gcvTPA – Multifunctional fusion protein, Clostridioides difficile

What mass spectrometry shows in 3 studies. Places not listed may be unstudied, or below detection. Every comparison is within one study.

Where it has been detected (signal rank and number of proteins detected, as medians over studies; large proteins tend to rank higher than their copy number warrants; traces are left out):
spores: rank 67 of 1100 (1 study)
cultured cells: rank 310 of 1900 (1 study)
cultured cells (Clostridioides difficile with Agathobacter rectalis): rank 350 of 1700 (1 study)

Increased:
spores vs vegetative cells — spores of Clostridioides difficile 630 vs vegetative cells of Clostridioides difficile 630 grown in culture — 8.1-fold (n=3)